## trap-1 Translocon-associated protein subunit alpha in Caenorhabditis elegans [Q95XT5]

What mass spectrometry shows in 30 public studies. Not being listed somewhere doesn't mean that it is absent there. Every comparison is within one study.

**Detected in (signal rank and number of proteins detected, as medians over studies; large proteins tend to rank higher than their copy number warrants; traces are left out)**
* intestine; #180 of 2100 (1 study)
* whole body; #310 of 4900 (6 studies, 160 to 600)
* larva; #320 of 3300 (1 study)
* adult worm; #260 of 2100 (1 study)
* whole organism; #490 of 4100 (6 studies, 180 to 900)
* L4 larva; #420 of 1700 (1 study)
* whole animal; #750 of 4700 (4 studies, 240 to 1500)
* dauer larva; #620 of 3100 (1 study)
* young adult; #710 of 3000 (4 studies, 390 to 1700)
* gonad; #690 of 2500 (1 study)
* whole worm; #840 of 1400 (1 study)
* embryo; #1000 of 1900 (1 study)

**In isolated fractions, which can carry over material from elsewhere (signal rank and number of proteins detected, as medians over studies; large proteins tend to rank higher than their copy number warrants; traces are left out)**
* whole animal, polysomes; #190 of 2900 (1 study)
* whole animal, insoluble fraction; #880 of 3900 (1 study)

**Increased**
* L3 larvae (exiting dauer) vs dauer larvae — whole daf-2(e1370) mutant Caenorhabditis elegans larvae — 3.1× (n=3)
* added Sip1 vs no added chaperone — insoluble fraction of lysate from non-synchronized hsp-17 deletion Caenorhabditis elegans heated at 37 °C — 2× (n=4)

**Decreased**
* adult day 10 vs adult day 1 — single whole adult Caenorhabditis elegans worms — 2× (n=10)
* adult day 5 vs adult day 1 — single whole adult Caenorhabditis elegans worms — 1.6× (n=11)
* UV-B (60 mJ/cm2, 6 h) vs mock treatment — whole L1 larvae of Caenorhabditis elegans (wild type N2) — 1.7× (n=5)
* UV-B (60 mJ/cm2, 6 h) vs mock treatment — whole L1 larvae of Caenorhabditis elegans lin-52(n771) mutants — 1.7× (n=5)
* day 6 vs day 0, wild type — insoluble protein aggregates from Caenorhabditis elegans — 2.3× (n=3)
* day 5 vs day 1 of adulthood, wild type — whole adult C. elegans worms — 1.7× (n=4)
* day 15 vs day 1 of adulthood, wild type — whole adult C. elegans worms — 3.1× (n=4)
* adult day 12 vs adult day 2, both control RNAi — whole adult Caenorhabditis elegans worms fed E. coli HT115 — 2.3× (n=5)
* cisplatin (300 ug/ml, 6 h) vs untreated, in sek-1 mutants — 1-day-old adult Caenorhabditis elegans sek-1 mutant worms — 1.4× (n=4)

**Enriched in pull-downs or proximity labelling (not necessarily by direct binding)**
* anti-Lys48-linked polyubiquitin IP vs anti-FLAG control IP — immunoprecipitates from wild-type Caenorhabditis elegans at day 5 of adulthood — quantified only in K48 polyUb IP (n=3)
* SUTU-7::TurboID pull-down vs rab-3 promoter TurboID control pull-down — streptavidin pull-downs from whole-worm lysates of Caenorhabditis elegans — 18× (n=3)

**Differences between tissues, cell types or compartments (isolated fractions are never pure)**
* gonad vs intestine, single-worm tissue — Caenorhabditis elegans — 8.1× lower (n=6)
* gonad vs intestine, tissue pooled from five worms — Caenorhabditis elegans — 12× lower (n=4)
* gonad vs intestine — Caenorhabditis elegans — 17× lower (n=3)